## Vibrio cholerae VC_A0576 (Heme transport protein HutA)

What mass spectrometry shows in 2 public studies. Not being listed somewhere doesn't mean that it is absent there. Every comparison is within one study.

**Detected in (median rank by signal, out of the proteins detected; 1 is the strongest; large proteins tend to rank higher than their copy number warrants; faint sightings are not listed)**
- cultured cells | rank 1100 of 2200 (1 study)

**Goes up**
- Vibrio cholerae cells; luxO and hapR double knockout vs luxO knockout: 1.6x (n=4)

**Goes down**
- isolated membrane fraction of Vibrio cholerae N16961 grown in LB broth; rssP::kan mutant vs wild type: 8.9x (n=2)
- Vibrio cholerae cells; rpoN knockout vs wild type: 2.2x (n=4)
- Vibrio cholerae cells; luxO knockout vs wild type: 1.9x (n=4)